Homo sapiens PROSER3 (Proline and serine-rich protein 3) [Q2NL68]

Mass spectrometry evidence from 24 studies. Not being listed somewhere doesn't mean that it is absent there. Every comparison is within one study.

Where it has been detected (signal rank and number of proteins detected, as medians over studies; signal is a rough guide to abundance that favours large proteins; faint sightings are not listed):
* chorionic villi [rank 380 of 1500 (1 study)]
* QBI-293 cells [rank 2600 of 7000 (1 study)]
* MD55A3 cells [rank 4600 of 7700 (1 study)]
* HEK293 cells [rank 4200 of 5900 (2 studies, 2900 to 5400)]
* A2780 cells [rank 5100 of 7300 (1 study)]

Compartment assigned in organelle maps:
* centrosome [HEK293 cells]
* plasma membrane (UniProt gives cytoplasm and cytoskeleton) [A549 cells]

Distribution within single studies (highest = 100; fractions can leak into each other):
* MDA-MB-157 cells 100, HCC38 cells 81, CAL-51 cells 79, HCC1143 cells 73, down to SUM149PT cells 52

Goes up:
* human A375 melanoma cells | gemcitabine (20 nM, 24 h) vs untreated | 1.6-fold (n=3)

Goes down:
* human HCT-116 colon cancer cells | CB039 (24 h) vs DMSO | 4.3-fold (n=4)
* human HCT-116 colon cancer cells | CB093 (24 h) vs DMSO | 2.5-fold (n=4)
* human HCT116 cells with auxin-inducible degron-tagged UPF1 | auxin-induced UPF1 depletion (24 h) vs DMSO | 1.5-fold (n=4)
* human HEK293 cells | BI03058451 (1 µM, 24 h) vs DMSO | 1.9-fold (n=3)
* human HEK293 cells | cycloheximide (100 µg/ml, 24 h) vs DMSO | 1.9-fold (n=3)
* human HEK293 cells | CC-885 (1 µM, 24 h) vs DMSO | 1.7-fold (n=3)
* human HEK293T cells | MG132 vs DMSO in complete medium | 1.7-fold (n=4)
* proliferative early-passage human IMR90 lung fibroblasts | DMAG-17 (3 days) vs untreated | 2.5-fold (n=3)
* proliferative early-passage human IMR90 lung fibroblasts | serum starvation (0.01% FBS, 1 day) vs complete medium | 2-fold (n=3)
* human NCI-H1944 lung adenocarcinoma cells | IFN-γ (48 h) vs no IFN-γ, both with PTP4A1 siRNA | 1.4-fold (n=3)
* human NCI-H660 cells | compound T (48 h) vs DMSO | 2-fold (n=3)
* human PANC-1 pancreatic cancer cells | PRLX-93936 (500 nM, 10 h) vs DMSO | 2.1-fold (n=3)
* human PANC-1 pancreatic cancer cells | RMC-7977 (168 h) vs DMSO | 2.4-fold (n=3)
* human SW1222 colorectal cancer cells | hypoxia vs normoxia, both at pH 6.4 | 7.3-fold (n=3)
* human SW1222 colorectal cancer cells | acidic pH 6.4 vs pH 7.4, both in hypoxia | 6.4-fold (n=3)
* PMA-differentiated human THP-1 macrophages | MVA infection (12 h) vs mock-infected (12 h) | 2.6-fold (n=2)
* PMA-differentiated human THP-1 macrophages | MVA infection with cytosine arabinoside (12 h) vs mock-infected (12 h) | 2.3-fold (n=2)
* PMA-differentiated human THP-1 macrophages | heat-inactivated MVA (12 h) vs mock-infected (12 h) | 1.6-fold (n=2)

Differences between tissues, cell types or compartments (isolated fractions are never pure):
* laser-microdissected epithelial cells from human fallopian tube lesions and high-grade serous carcinoma | FOXJ1-positive vs FOXJ1-negative epithelium | 2.2-fold higher (n=25)

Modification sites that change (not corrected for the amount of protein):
* S356 phosphorylation (Q2NL68): human BL-2 Burkitt lymphoma cells | 30 min anti-IgM stimulation vs unstimulated, both with DMSO solvent | 1.6-fold higher (n=2)
* S356 phosphorylation (Q2NL68): human BT-474 cells | 10% serum (10 min) vs untreated | 2.3-fold higher (n=4)
* S356 phosphorylation (Q2NL68): human cardiac myocytes (HCM) in culture | 10% serum (10 min) vs untreated | 4.6-fold higher (n=4)
* S356 phosphorylation (Q2NL68): human DLD-1 cells | 10% serum (10 min) vs untreated | 3.1-fold higher (n=4)
* S459 phosphorylation (Q2NL68): human DLD-1 cells | 10% serum (10 min) vs untreated | 1.5-fold lower (n=4)
* S463 phosphorylation (Q2NL68): human SU-DHL-4 cells | additional 10% serum (10 min) vs untreated | 3.6-fold higher (n=4)